== Glycine max Pyrophosphate--fructose 6-phosphate 1-phosphotransferase subunit beta (I1KNH4) ==

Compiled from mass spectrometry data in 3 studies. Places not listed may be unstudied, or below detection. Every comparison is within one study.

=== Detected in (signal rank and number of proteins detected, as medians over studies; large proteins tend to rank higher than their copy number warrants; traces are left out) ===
* seed	no. 420 of 3500 (1 study)
* alternative protein food	no. 540 of 4300 (1 study)
* leaf	no. 2600 of 7200 (1 study)